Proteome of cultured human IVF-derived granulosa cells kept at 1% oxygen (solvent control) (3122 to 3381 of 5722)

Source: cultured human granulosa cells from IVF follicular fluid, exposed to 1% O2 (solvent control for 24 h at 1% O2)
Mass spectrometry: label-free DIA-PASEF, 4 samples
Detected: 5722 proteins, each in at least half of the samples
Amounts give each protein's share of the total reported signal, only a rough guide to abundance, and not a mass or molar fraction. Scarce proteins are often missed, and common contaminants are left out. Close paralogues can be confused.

Rank	Symbol	Protein name	Abundance (ppm)
3122	FYCO1	FYVE and coiled-coil domain-containing protein 1	39
3123	TCF25	Ribosome quality control complex subunit TCF25	39
3124	HDHD2	Haloacid dehalogenase-like hydrolase domain-containing protein 2	39
3125	DDI2	Protein DDI1 homolog 2	39
3126	TMEM30A	Cell cycle control protein 50A	39
3127	MCRIP1	Mapk-regulated corepressor-interacting protein 1	38
3128	MTHFD2	Bifunctional methylenetetrahydrofolate dehydrogenase/cyclohydrolase, mitochondrial	38
3129	ASMTL	Probable bifunctional dTTP/UTP pyrophosphatase/methyltransferase protein	38
3130	PYCR3	Pyrroline-5-carboxylate reductase 3	38
3131	TASOR	Protein TASOR	38
3132	ABR	Active breakpoint cluster region-related protein	38
3133	COMMD3	COMM domain-containing protein 3	38
3134	CDC16	Cell division cycle protein 16 homolog	38
3135	ARMC10	Armadillo repeat-containing protein 10	38
3136	QNG1	Queuosine 5'-phosphate N-glycosylase/hydrolase	38
3137	MYL6B	Myosin light chain 6B	38
3138	TMEM205	Transmembrane protein 205	38
3139	RBM12B	RNA-binding protein 12B	38
3140	SIDT2	SID1 transmembrane family member 2	38
3141	PUDP	Pseudouridine-5'-phosphatase	38
3142	UCKL1	Uridine-cytidine kinase-like 1	38
3143	CDC42BPB	Serine/threonine-protein kinase MRCK beta	38
3144	DHX29	ATP-dependent RNA helicase DHX29	38
3145	BOLA1	BolA-like protein 1	38
3146	OGFR	Opioid growth factor receptor	38
3147	IVNS1ABP	Influenza virus NS1A-binding protein	38
3148	BMS1	Ribosome biogenesis protein BMS1 homolog	38
3149	RPRD1A	Regulation of nuclear pre-mRNA domain-containing protein 1A	38
3150	GTF3C3	General transcription factor 3C polypeptide 3	38
3151	ZCCHC17	Zinc finger CCHC domain-containing protein 17	38
3152	BAG3	BAG family molecular chaperone regulator 3	38
3153	TOX4	TOX high mobility group box family member 4	38
3154	NME3	Nucleoside diphosphate kinase 3	38
3155	PRPF38B	Pre-mRNA-splicing factor 38B	38
3156	EIF2B1	Translation initiation factor eIF2B subunit alpha	38
3157	STRN3	Striatin-3	38
3158	AP1G2	AP-1 complex subunit gamma-like 2	38
3159	STXBP1	Syntaxin-binding protein 1	38
3160	TGFB1I1	Transforming growth factor beta-1-induced transcript 1 protein	38
3161	MRPS11	Small ribosomal subunit protein uS11m	38
3162	RIOK3	Serine/threonine-protein kinase RIO3	38
3163	GIT1	ARF GTPase-activating protein GIT1	38
3164	ZPR1	Zinc finger protein ZPR1	38
3165	FITM2	Acyl-coenzyme A diphosphatase FITM2	38
3166	YEATS4	YEATS domain-containing protein 4	38
3167	KANK2	KN motif and ankyrin repeat domain-containing protein 2	38
3168	KDM5C	Lysine-specific demethylase 5C	38
3169	RCL1	RNA 3'-terminal phosphate cyclase-like protein	38
3170	SYNE2	Nesprin-2	38
3171	PSMB10	Proteasome subunit beta type-10	38
3172	ALDH5A1	Succinate-semialdehyde dehydrogenase, mitochondrial	38
3173	PDS5A	Sister chromatid cohesion protein PDS5 homolog A	38
3174	EXOSC9	Exosome complex component RRP45	38
3175	TMF1	TATA element modulatory factor	38
3176	MCMBP	Mini-chromosome maintenance complex-binding protein	38
3177	THYN1	Thymocyte nuclear protein 1	38
3178	DNAJC2	DnaJ homolog subfamily C member 2	37
3179	HEBP2	Heme-binding protein 2	37
3180	RAB29	Ras-related protein Rab-7L1	37
3181	LAS1L	Ribosomal biogenesis protein LAS1L	37
3182	SUDS3	Sin3 histone deacetylase corepressor complex component SDS3	37
3183	ACADS	Short-chain specific acyl-CoA dehydrogenase, mitochondrial	37
3184	PQBP1	Polyglutamine-binding protein 1	37
3185	LRSAM1	E3 ubiquitin-protein ligase LRSAM1	37
3186	CREBBP	CREB-binding protein	37
3187	FAM83H	Protein FAM83H	37
3188	BMP2K	BMP-2-inducible protein kinase	37
3189	ELMO1	Engulfment and cell motility protein 1	37
3190	MRPS18B	Small ribosomal subunit protein mS40	37
3191	MCM5	DNA replication licensing factor MCM5	37
3192	WTAP	Pre-mRNA-splicing regulator WTAP	37
3193	MRPL22	Large ribosomal subunit protein uL22m	37
3194	CHLSN	Protein cholesin	37
3195	DPCD	Protein DPCD	37
3196	PPIL4	Peptidyl-prolyl cis-trans isomerase-like 4	37
3197	ANXA8/ANXA8L1	Annexin A8	37
3198	FAM50A	Protein FAM50A	37
3199	DCAF5	DDB1- and CUL4-associated factor 5	37
3200	PPP4R1	Serine/threonine-protein phosphatase 4 regulatory subunit 1	37
3201	RBM15	RNA-binding protein 15	37
3202	NUTF2	Nuclear transport factor 2	37
3203	VPS33A	Vacuolar protein sorting-associated protein 33A	37
3204	AK6	Adenylate kinase isoenzyme 6	37
3205	SLC37A4	Glucose-6-phosphate exchanger SLC37A4	37
3206	CDK16	Cyclin-dependent kinase 16	37
3207	CA9	Carbonic anhydrase 9	37
3208	KDM3B	Lysine-specific demethylase 3B	37
3209	MOB2	MOB kinase activator 2	37
3210	ALG12	Dol-P-Man:Man(7)GlcNAc(2)-PP-Dol alpha-1,6-mannosyltransferase	37
3211	DNAJC16	DnaJ homolog subfamily C member 16	37
3212	ZFPL1	Zinc finger protein-like 1	37
3213	HSF1	Heat shock factor protein 1	37
3214	MAOB	Amine oxidase [flavin-containing] B	37
3215	SMCHD1	Structural maintenance of chromosomes flexible hinge domain-containing protein 1	37
3216	NUDT19	Acyl-coenzyme A diphosphatase NUDT19	37
3217	HABP2	Factor VII-activating protease	37
3218	FAR1	Fatty acyl-CoA reductase 1	37
3219	AKR1C1	Aldo-keto reductase family 1 member C1	37
3220	P4HTM	Transmembrane prolyl 4-hydroxylase	37
3221	DERPC	Decreased expression in renal and prostate cancer protein	37
3222	TSC22D2	TSC22 domain family protein 2	37
3223	COL7A1	Collagen alpha-1(VII) chain	37
3224	SEH1L	Nucleoporin SEH1	37
3225	GSTT2/GSTT2B	Glutathione S-transferase theta-2	37
3226	ALDH1A1	Aldehyde dehydrogenase 1A1	37
3227	DGAT1	Diacylglycerol O-acyltransferase 1	37
3228	DPF2	Zinc finger protein ubi-d4	37
3229	SIRT5	NAD-dependent protein deacylase sirtuin-5, mitochondrial	37
3230	ALDH4A1	Delta-1-pyrroline-5-carboxylate dehydrogenase, mitochondrial	37
3231	CNOT2	CCR4-NOT transcription complex subunit 2	37
3232	NUBP2	Cytosolic Fe-S cluster assembly factor NUBP2	37
3233	RGN	Regucalcin	37
3234	AKAP7	A-kinase anchor protein 7 isoform gamma	37
3235	PSMG2	Proteasome assembly chaperone 2	37
3236	TXNDC15	Thioredoxin domain-containing protein 15	36
3237	TRIM56	E3 ubiquitin-protein ligase TRIM56	36
3238	RAF1	RAF proto-oncogene serine/threonine-protein kinase	36
3239	MICAL2	[F-actin]-monooxygenase MICAL2	36
3240	LRP10	Low-density lipoprotein receptor-related protein 10	36
3241	RDH13	Retinol dehydrogenase 13	36
3242	MOCS2	Molybdopterin synthase catalytic subunit	36
3243	FRMD8	FERM domain-containing protein 8	36
3244	TBC1D17	TBC1 domain family member 17	36
3245	CDH11	Cadherin-11	36
3246	SIPA1	Signal-induced proliferation-associated protein 1	36
3247	UQCRQ	Cytochrome b-c1 complex subunit 8	36
3248	UACA	Uveal autoantigen with coiled-coil domains and ankyrin repeats	36
3249	ERCC2	General transcription and DNA repair factor IIH helicase subunit XPD	36
3250	APOBEC3G	DNA dC->dU-editing enzyme APOBEC-3G	36
3251	VTA1	Vacuolar protein sorting-associated protein VTA1 homolog	36
3252	PLPP6	Polyisoprenoid diphosphate/phosphate phosphohydrolase PLPP6	36
3253	MRPS23	Small ribosomal subunit protein mS23	36
3254	SCO2	Protein SCO2 homolog, mitochondrial	36
3255	TNPO2	Transportin-2	36
3256	BOK	Bcl-2-related ovarian killer protein	36
3257	IDUA	Alpha-L-iduronidase	36
3258	SAP30BP	SAP30-binding protein	36
3259	UTRN	Utrophin	36
3260	GEMIN5	Gem-associated protein 5	36
3261	MAPK14	Mitogen-activated protein kinase 14	36
3262	GRAMD2B	GRAM domain-containing protein 2B	36
3263	MDP1	Magnesium-dependent phosphatase 1	36
3264	TRAPPC2L	Trafficking protein particle complex subunit 2-like protein	36
3265	USP48	Ubiquitin carboxyl-terminal hydrolase 48	36
3266	UNC119B	Protein unc-119 homolog B	36
3267	NMNAT1	Nicotinamide/nicotinic acid mononucleotide adenylyltransferase 1	36
3268	NELFB	Negative elongation factor B	36
3269	ECHDC1	Ethylmalonyl-CoA decarboxylase	36
3270	UQCC2	Ubiquinol-cytochrome c reductase complex assembly factor 2	36
3271	NUDT3	Diphosphoinositol polyphosphate phosphohydrolase 1	36
3272	UAP1L1	UDP-N-acetylhexosamine pyrophosphorylase-like protein 1	36
3273	PLCB3	1-phosphatidylinositol 4,5-bisphosphate phosphodiesterase beta-3	36
3274	MICALL1	MICAL-like protein 1	36
3275	TRAM1	Translocating chain-associated membrane protein 1	36
3276	DDX20	Probable ATP-dependent RNA helicase DDX20	36
3277	TRAPPC1	Trafficking protein particle complex subunit 1	36
3278	PPP1R9B	Neurabin-2	36
3279	MFSD5	Molybdate-anion transporter	36
3280	CCN1	CCN family member 1	36
3281	ACY1	Aminoacylase-1	36
3282	PLA2G4D	Cytosolic phospholipase A2 delta	36
3283	AKT1	RAC-alpha serine/threonine-protein kinase	36
3284	ATP11A	Phospholipid-transporting ATPase IH	36
3285	IRS2	Insulin receptor substrate 2	36
3286	EXOC8	Exocyst complex component 8	36
3287	HIBCH	3-hydroxyisobutyryl-CoA hydrolase, mitochondrial	36
3288	ALOX5	Polyunsaturated fatty acid 5-lipoxygenase	36
3289	INTS10	Integrator complex subunit 10	36
3290	MANBA	Beta-mannosidase	36
3291	ZFYVE19	Abscission/NoCut checkpoint regulator	36
3292	PAXBP1	PAX3- and PAX7-binding protein 1	36
3293	TTC38	Tetratricopeptide repeat protein 38	36
3294	ARHGEF18	Rho guanine nucleotide exchange factor 18	36
3295	SOWAHC	Ankyrin repeat domain-containing protein SOWAHC	36
3296	EPS8L2	Epidermal growth factor receptor kinase substrate 8-like protein 2	36
3297	PPP1R2	Protein phosphatase inhibitor 2	36
3298	EI24	Etoposide-induced protein 2.4 homolog	36
3299	GTPBP1	GTP-binding protein 1	35
3300	ZFYVE26	Zinc finger FYVE domain-containing protein 26	35
3301	BCKDHA	2-oxoisovalerate dehydrogenase subunit alpha, mitochondrial	35
3302	CNOT9	CCR4-NOT transcription complex subunit 9	35
3303	TFCP2	Alpha-globin transcription factor CP2	35
3304	WRNIP1	ATPase WRNIP1	35
3305	BSDC1	BSD domain-containing protein 1	35
3306	PI4KA	Phosphatidylinositol 4-kinase alpha	35
3307	DNAJB4	DnaJ homolog subfamily B member 4	35
3308	BRD4	Bromodomain-containing protein 4	35
3309	TERF2IP	Telomeric repeat-binding factor 2-interacting protein 1	35
3310	IRF3	Interferon regulatory factor 3	35
3311	STK39	STE20/SPS1-related proline-alanine-rich protein kinase	35
3312	MYO1D	Unconventional myosin-Id	35
3313	ATRN	Attractin	35
3314	TNIK	TRAF2 and NCK-interacting protein kinase	35
3315	ANKLE2	Ankyrin repeat and LEM domain-containing protein 2	35
3316	LUM	Lumican	35
3317	PEX14	Peroxisomal membrane protein PEX14	35
3318	SLC6A8	Sodium- and chloride-dependent creatine transporter 1	35
3319	PI4K2A	Phosphatidylinositol 4-kinase type 2-alpha	35
3320	METTL13	eEF1A lysine and N-terminal methyltransferase	35
3321	DSE	Dermatan-sulfate epimerase	35
3322	CRYBG1	Beta/gamma crystallin domain-containing protein 1	35
3323	MAP2K3	Dual specificity mitogen-activated protein kinase kinase 3	35
3324	MRPL24	Large ribosomal subunit protein uL24m	35
3325	TBCEL	Tubulin-specific chaperone cofactor E-like protein	35
3326	SLC5A3	Sodium/myo-inositol cotransporter	35
3327	RAB33A	Ras-related protein Rab-33A	35
3328	DNAJC9	DnaJ homolog subfamily C member 9	35
3329	RHOT1	Mitochondrial Rho GTPase 1	35
3330	ARMC1	Armadillo repeat-containing protein 1	35
3331	CXCL5	C-X-C motif chemokine 5	35
3332	EDC3	Enhancer of mRNA-decapping protein 3	35
3333	TRAPPC4	Trafficking protein particle complex subunit 4	35
3334	ARID1A	AT-rich interactive domain-containing protein 1A	35
3335	ACOT8	Acyl-coenzyme A thioesterase 8	35
3336	WASHC2C	WASH complex subunit 2C	35
3337	SH3GLB2	Endophilin-B2	35
3338	IL33	Interleukin-33	35
3339	POLR2J	DNA-directed RNA polymerase II subunit RPB11-a	35
3340	SEC14L2	SEC14-like protein 2	35
3341	SKIC2	Superkiller complex protein 2	35
3342	TEX10	Testis-expressed protein 10	35
3343	PPP1R12B	Protein phosphatase 1 regulatory subunit 12B	35
3344	EHHADH	Peroxisomal bifunctional enzyme	35
3345	NOP9	Nucleolar protein 9	35
3346	GPR89A/GPR89B	Golgi pH regulator A	35
3347	C1RL	Complement C1r subcomponent-like protein	35
3348	ANKRD17	Ankyrin repeat domain-containing protein 17	35
3349	EPB41	Protein 4.1	35
3350	NUP43	Nucleoporin Nup43	35
3351	AGA	N(4)-(beta-N-acetylglucosaminyl)-L-asparaginase	35
3352	RAB23	Ras-related protein Rab-23	35
3353	PREPL	Prolyl endopeptidase-like	35
3354	DDX41	Probable ATP-dependent RNA helicase DDX41	35
3355	SERPING1	Plasma protease C1 inhibitor	35
3356	WASL	Actin nucleation-promoting factor WASL	35
3357	NDUFC2	NADH dehydrogenase [ubiquinone] 1 subunit C2	35
3358	FLYWCH2	FLYWCH family member 2	35
3359	MOSPD1	Motile sperm domain-containing protein 1	34
3360	ADA	Adenosine deaminase	34
3361	ECM1	Extracellular matrix protein 1	34
3362	PTPRA	Receptor-type tyrosine-protein phosphatase alpha	34
3363	RPAP3	RNA polymerase II-associated protein 3	34
3364	PNPO	Pyridoxine-5'-phosphate oxidase	34
3365	PPFIA1	Liprin-alpha-1	34
3366	MPRIP	Myosin phosphatase Rho-interacting protein	34
3367	NCK2	Cytoplasmic protein NCK2	34
3368	ARHGEF2	Rho guanine nucleotide exchange factor 2	34
3369	BCL9L	B-cell CLL/lymphoma 9-like protein	34
3370	MFN2	Mitofusin-2	34
3371	STEAP3	Metalloreductase STEAP3	34
3372	GOLGA1	Golgin subfamily A member 1	34
3373	CCS	Copper chaperone for superoxide dismutase	34
3374	DNAJC30	DnaJ homolog subfamily C member 30, mitochondrial	34
3375	ZDHHC13	Palmitoyltransferase ZDHHC13	34
3376	SMARCA2	SWI/SNF-related matrix-associated actin-dependent regulator of chromatin subfamily A member 2	34
3377	MACROD1	ADP-ribose glycohydrolase MACROD1	34
3378	WDR55	WD repeat-containing protein 55	34
3379	BTF3	Transcription factor BTF3	34
3380	PFDN5	Prefoldin subunit 5	34
3381	WDR13	WD repeat-containing protein 13	34